# VIT_00s0267g00030, Membrane protein of ER body-like protein in Vitis vinifera

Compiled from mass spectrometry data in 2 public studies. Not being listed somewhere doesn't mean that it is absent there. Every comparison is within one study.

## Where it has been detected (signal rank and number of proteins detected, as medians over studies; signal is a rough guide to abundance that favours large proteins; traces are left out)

berry skin [rank 560 of 940 (1 study)]
leaf petiole [rank 1400 of 3900 (1 study)]
leaf petiole (Vitis vinifera with Grapevine red blotch virus) [rank 1400 of 4000 (1 study)]
leaf (Vitis vinifera with Grapevine red blotch virus) [rank 1800 of 3000 (1 study)]